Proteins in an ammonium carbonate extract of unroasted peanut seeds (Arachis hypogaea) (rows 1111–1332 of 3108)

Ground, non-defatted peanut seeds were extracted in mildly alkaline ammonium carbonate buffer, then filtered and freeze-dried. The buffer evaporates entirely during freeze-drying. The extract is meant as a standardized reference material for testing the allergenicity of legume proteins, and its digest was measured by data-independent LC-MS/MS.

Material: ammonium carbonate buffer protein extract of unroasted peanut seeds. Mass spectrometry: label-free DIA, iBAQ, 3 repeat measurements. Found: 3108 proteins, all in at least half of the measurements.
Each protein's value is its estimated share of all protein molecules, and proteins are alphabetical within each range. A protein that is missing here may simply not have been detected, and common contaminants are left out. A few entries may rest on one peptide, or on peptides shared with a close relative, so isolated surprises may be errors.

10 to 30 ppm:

| gene or accession | name |
| --- | --- |
| A0A3G1VVS8 | Superoxide dismutase copper chaperone |
| A0A444WNF8 | Importin N-terminal domain-containing protein |
| A0A444WUK8 | Vacuolar protein sorting-associated protein 35 |
| A0A444X277 | S1 motif domain-containing protein |
| A0A444X297 | SGNH hydrolase-type esterase domain-containing protein |
| A0A444X5E6 | Pectinesterase inhibitor domain-containing protein |
| A0A444X5X9 | MIR domain-containing protein |
| A0A444X9R0 | valine--tRNA ligase |
| A0A444X9V2 | 5-methyltetrahydropteroyltriglutamate--homocysteine S-methyltransferase |
| A0A444XA30 | RING-type domain-containing protein |
| A0A444XBG4 | Monocopper oxidase-like protein |
| A0A444XBQ6 | Coatomer subunit beta |
| A0A444XD96 | Chaperonin CPN60-like 2 |
| A0A444XEJ6 | UMP-CMP kinase |
| A0A444XNW7 | Ubiquitin carboxyl-terminal hydrolase |
| A0A444XQR9 | Ureidoglycolate hydrolase |
| A0A444XUA7 | glutathione transferase |
| A0A444XUM6 | Vacuolar proton pump subunit B |
| A0A444XUU2 | Ubiquitin receptor RAD23 |
| A0A444XW49 | phosphoglucomutase (alpha-D-glucose-1,6-bisphosphate-dependent) |
| A0A444XWE9 | S-methyl-5-thioribose kinase |
| A0A444XWG3 | DEK-C domain-containing protein |
| A0A444XWM2 | Ribonuclease |
| A0A444XX60 | Ultraviolet-B receptor UVR8 |
| A0A444Y0K0 | Glyceraldehyde-3-phosphate dehydrogenase |
| A0A444Y2S8 | Metallo-beta-lactamase domain-containing protein |
| A0A444Y7K5 | Histone H2B |
| A0A444YFP3 | Uncharacterized protein |
| A0A444YG61 | glutathione transferase |
| A0A444YJD5 | GDSL esterase/lipase |
| A0A444YJX1 | Luminal-binding protein |
| A0A444YK89 | Trafficking protein particle complex subunit 6B |
| A0A444YV99 | Phytocyanin domain-containing protein |
| A0A444YVX1 | J domain-containing protein |
| A0A444YY37 | Clp R domain-containing protein |
| A0A444YYY1 | Golgin candidate 6 |
| A0A444Z3X1 | Histidine kinase/HSP90-like ATPase domain-containing protein |
| A0A444Z6A6 | Pyruvate dehydrogenase E1 component subunit alpha |
| A0A444Z891 | Long-chain-fatty-acid--CoA ligase |
| A0A444ZBL8 | Cystatin domain-containing protein |
| A0A444ZBR3 | Aminoacyl-transfer RNA synthetases class-II family profile domain-containing protein |
| A0A444ZH73 | Haloacid dehalogenase-like hydrolase domain-containing protein 3 |
| A0A444ZI52 | glucose-6-phosphate 1-epimerase |
| A0A444ZQM6 | Trafficking protein particle complex subunit 2-like protein |
| A0A444ZRY5 | ACT domain-containing protein |
| A0A444ZS43 | 3-oxoacyl-[acyl-carrier-protein] reductase |
| A0A444ZSS6 | Thioredoxin domain-containing protein |
| A0A444ZT13 | CobW/HypB/UreG nucleotide-binding domain-containing protein |
| A0A444ZX26 | PB1 domain-containing protein |
| A0A445A4K0 | Aspartate aminotransferase |
| A0A445A533 | LanC-like protein |
| A0A445A5U3 | Isocitrate lyase |
| A0A445A636 | Alpha/beta hydrolase fold-3 domain-containing protein |
| A0A445A6E5 | CRAL-TRIO domain-containing protein |
| A0A445A8P6 | PheRS DNA binding domain-containing protein |
| A0A445AAR1 | Amidase domain-containing protein |
| A0A445ACM0 | Starch synthase, chloroplastic/amyloplastic |
| A0A445ACM7 | inorganic diphosphatase |
| A0A445AHK9 | Pyruvate kinase |
| A0A445AL00 | Macrophage migration inhibitory factor |
| A0A445ALZ9 | Tryptophan synthase |
| A0A445ANU9 | glycerophosphodiester phosphodiesterase |
| A0A445ANY5 | Uncharacterized protein |
| A0A445AP45 | SHSP domain-containing protein |
| A0A445AW03 | Bifunctional inhibitor/plant lipid transfer protein/seed storage helical domain-containing protein |
| A0A445AY54 | Uncharacterized protein |
| A0A445AYD4 | Endoglucanase |
| A0A445AZC5 | UDP-glucose 6-dehydrogenase |
| A0A445BCV7 | phosphoglucomutase (alpha-D-glucose-1,6-bisphosphate-dependent) |
| A0A445BFU0 | Embryo-specific protein |
| A0A445BJV4 | CMP/dCMP-type deaminase domain-containing protein |
| A0A445BRM6 | 1,4-alpha-glucan branching enzyme |
| A0A445BRR4 | Dolichyl-diphosphooligosaccharide--protein glycosyltransferase subunit 1 |
| A0A445BSY9 | N-acetyltransferase domain-containing protein |
| A0A445C3B6 | GrpE protein homolog |
| A0A445C6E6 | H(+)-transporting two-sector ATPase |
| A0A445CBK6 | Allene oxide synthase |
| A0A445CCQ1 | Prolyl endopeptidase |
| A0A445CE16 | NmrA-like domain-containing protein |
| A0A445CHA5 | Prefoldin subunit 2 |
| A0A445CNX1 | NADP-dependent oxidoreductase domain-containing protein |
| A0A445DJ45 | Enhancer of mRNA-decapping protein 4 WD40 repeat region domain-containing protein |
| A0A445DMP4 | DNA-binding protein DDB_G0278111-like |
| A0A445DRP2 | LL-diaminopimelate aminotransferase |
| A0A445DTV4 | E2 ubiquitin-conjugating enzyme |
| A0A445E1Z9 | Ancestral coatomer element 1 Sec16/Sec31 domain-containing protein |
| A0A445E6G7 | Histone deacetylase complex subunit SAP18 |
| Ahy_A01g000594 | Cx9C motif-containing protein 4 |
| Ahy_A01g000702 | Inositol-1-monophosphatase |
| Ahy_A01g000860 | Dienelactone hydrolase domain-containing protein |
| Ahy_A01g003060 | EndoU domain-containing protein |
| Ahy_A01g003876 | Ubiquitin domain-containing protein |
| Ahy_A02g005399 | 3-phosphoshikimate 1-carboxyvinyltransferase |
| Ahy_A02g005459 | Pyruvate kinase |
| Ahy_A02g005504 | Adenosine kinase |
| Ahy_A02g006583 | Ferritin |
| Ahy_A02g008171 | 5-oxoprolinase |
| Ahy_A03g010724 | Thioredoxin domain-containing protein |
| Ahy_A03g011090 | Single-stranded DNA binding protein Ssb-like OB fold domain-containing protein |
| Ahy_A03g011537 | Auxin-repressed protein |
| Ahy_A03g011579 | Thioredoxin domain-containing protein |
| Ahy_A03g011825 | CN hydrolase domain-containing protein |
| Ahy_A03g013821 | NAD-dependent epimerase/dehydratase domain-containing protein |
| Ahy_A03g014721 | Glutathione S-transferase |
| Ahy_A03g014799 | Malate dehydrogenase |
| Ahy_A03g016367 | ATP synthase subunit e, mitochondrial |
| Ahy_A04g017206 | oxoglutarate dehydrogenase (succinyl-transferring) |
| Ahy_A04g017237 | Glucose-6-phosphate 1-dehydrogenase |
| Ahy_A04g017664 | NAP1-related protein |
| Ahy_A04g019835 | peptidylprolyl isomerase |
| Ahy_A05g021849 | Sm domain-containing protein |
| Ahy_A06g027528 | Ankyrin-1 |
| Ahy_A06g029105 | Uncharacterized protein |
| Ahy_A07g031363 | Small nuclear ribonucleoprotein-associated protein |
| Ahy_A07g031546 | RRM domain-containing protein |
| Ahy_A07g032222 | UspA domain-containing protein |
| Ahy_A07g033407 | Peptidase A1 domain-containing protein |
| Ahy_A07g037359 | Ig-like domain-containing protein |
| Ahy_A08g038490 | GRAM domain-containing protein |
| Ahy_A08g038702 | EF-hand domain-containing protein |
| Ahy_A08g038958 | Beta-galactosidase |
| Ahy_A08g038966 | Glyoxylate/succinic semialdehyde reductase |
| Ahy_A08g039458 | Stress-response A/B barrel domain-containing protein |
| Ahy_A08g040011 | SUI1 domain-containing protein |
| Ahy_A08g041178 | Clp R domain-containing protein |
| Ahy_A09g042494 | tripeptidyl-peptidase II |
| Ahy_A09g044947 | Agenet domain-containing protein |
| Ahy_A09g045115 | Pyruvate dehydrogenase E1 component subunit beta |
| Ahy_A09g046390 | Inositol oxygenase |
| Ahy_A09g046470 | Uncharacterized protein |
| Ahy_A10g047551 | Alpha-1,4 glucan phosphorylase |
| Ahy_A10g047731 | Mitochondrial outer membrane protein porin |
| Ahy_A10g050829 | Nitronate monooxygenase domain-containing protein |
| Ahy_B01g053506 | Cupin type-2 domain-containing protein |
| Ahy_B01g053523 | ATP-dependent Clp protease proteolytic subunit |
| Ahy_B01g053814 | Thioredoxin domain-containing protein |
| Ahy_B01g054960 | Helicase ATP-binding domain-containing protein |
| Ahy_B01g055425 | Stress-response A/B barrel domain-containing protein |
| Ahy_B01g055548 | Dihydrolipoyl dehydrogenase |
| Ahy_B01g055830 | 60S ribosomal protein L27 |
| Ahy_B01g056636 | Ras GTPase-activating protein-binding protein |
| Ahy_B02g057475 | Eukaryotic translation initiation factor 4C |
| Ahy_B02g057888 | Glucose-6-phosphate 1-dehydrogenase |
| Ahy_B02g059790 | NADP-dependent oxidoreductase domain-containing protein |
| Ahy_B02g061483 | Non-specific lipid-transfer protein |
| Ahy_B03g061802 | Sm domain-containing protein |
| Ahy_B03g061880 | Ornithine aminotransferase |
| Ahy_B03g062042 | 3'(2'),5'-bisphosphate nucleotidase |
| Ahy_B03g062114 | FAD-binding PCMH-type domain-containing protein |
| Ahy_B03g062131 | CSN8/PSMD8/EIF3K domain-containing protein |
| Ahy_B03g062348 | Uncharacterized protein |
| Ahy_B03g068786 | Beta-galactosidase |
| Ahy_B04g069555 | Cystatin domain-containing protein |
| Ahy_B04g071443 | Uncharacterized protein |
| Ahy_B04g071993 | Uncharacterized protein |
| Ahy_B04g073190 | Clp R domain-containing protein |
| Ahy_B04g073624 | 60S ribosomal protein |
| Ahy_B05g075661 | Glutamate decarboxylase |
| Ahy_B05g076559 | Peptidase A1 domain-containing protein |
| Ahy_B05g078600 | Alpha/beta hydrolase fold-3 domain-containing protein |
| Ahy_B05g079342 | Uncharacterized protein |
| Ahy_B06g080557 | DUF538 domain-containing protein |
| Ahy_B06g080742 | Nitrogen regulatory protein P-II |
| Ahy_B06g081207 | NADP-dependent oxidoreductase domain-containing protein |
| Ahy_B06g082323 | RRM domain-containing protein |
| Ahy_B06g082381 | Translin |
| Ahy_B06g083189 | 1,4-alpha-glucan branching enzyme |
| Ahy_B06g084967 | NADP-dependent oxidoreductase domain-containing protein |
| Ahy_B06g085344 | Macro domain-containing protein |
| Ahy_B07g086174 | Cytochrome c oxidase subunit 6b-1 |
| Ahy_B07g086471 | HECT-type E3 ubiquitin transferase |
| Ahy_B07g087421 | arginine--tRNA ligase |
| Ahy_B07g088184 | Glycine-rich protein |
| Ahy_B07g088717 | GrpE protein homolog |
| Ahy_B08g089041 | Alpha-mannosidase |
| Ahy_B08g091148 | ATP synthase subunit O |
| Ahy_B09g094549 | Glutathione reductase |
| Ahy_B09g094773 | N-alpha-acetyltransferase |
| Ahy_B09g095113 | 60S ribosomal protein L27 |
| Ahy_B09g095265 | Coatomer subunit zeta |
| Ahy_B09g095788 | Long chain acyl-CoA synthetase |
| Ahy_B09g099147 | Dihydrolipoamide acetyltransferase component of pyruvate dehydrogenase complex |
| Ahy_B09g099521 | CN hydrolase domain-containing protein |
| Ahy_B09g100118 | Heat shock 70 kDa protein |
| Ahy_B10g101038 | allantoinase |
| Ahy_B10g104153 | Alpha-galactosidase |
| Ahy_B10g104219 | 4-alpha-glucanotransferase |
| Ahy_B10g104229 | 60S ribosomal protein L6 |
| Ahy_Scaffold1g106773 | Late embryogenesis abundant protein |
| Ahy_Scaffold1g107411 | RRM domain-containing protein |
| Ahy_Scaffold8g108563 | Eukaryotic translation initiation factor 3 subunit H |
| ENR1-3 | Enoyl-ACP reductase 1-3 |

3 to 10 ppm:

| gene or accession | protein |
| --- | --- |
| A0A444XDD0 | Plant/F1L3-4 protein, putative |
| A0A444XSQ6 | Aquaporin |
| A0A444Y4K8 | Uncharacterized protein |
| A0A444YFA6 | Bifunctional inhibitor/plant lipid transfer protein/seed storage helical domain-containing protein |
| A0A444YGW9 | Elongation factor Tu |
| A0A444YYF2 | Tonoplast intrinsic protein 3 |
| A0A444ZAS5 | Malate dehydrogenase |
| A0A444ZCS0 | Pyridoxal phosphate homeostasis protein |
| A0A445B1X8 | Proteasome subunit alpha type |
| A0A445BRQ6 | DUF3456 domain-containing protein |
| A0A445E2D4 | methionine--tRNA ligase |
| A0A445E564 | Transcription elongation factor 1 homolog |
| Ahy_A01g001226 | MBD domain-containing protein |
| Ahy_A01g001307 | Small ribosomal subunit protein uS17 N-terminal domain-containing protein |
| Ahy_A01g004504 | Fe2OG dioxygenase domain-containing protein |
| Ahy_A02g005889 | DUF538 domain-containing protein |
| Ahy_A03g011526 | SHSP domain-containing protein |
| Ahy_A03g012180 | Fe2OG dioxygenase domain-containing protein |
| Ahy_A05g023586 | Actin |
| Ahy_A07g032198 | Uncharacterized protein |
| Ahy_A08g040621 | J domain-containing protein |
| Ahy_A08g040698 | Beta-glucosidase |
| Ahy_A09g041711 | Selenoprotein O |
| Ahy_A10g050041 | Alpha-soluble NSF attachment protein |
| Ahy_A10g051055 | Clathrin light chain |
| Ahy_B03g063103 | Cysteine synthase |
| Ahy_B03g063644 | Pectinesterase inhibitor domain-containing protein |
| Ahy_B09g097879 | Putative plastid-lipid-associated protein 6 |
| Ahy_B10g104034 | Enoyl reductase (ER) domain-containing protein |
| CYC | Peptidyl-prolyl cis-trans isomerase |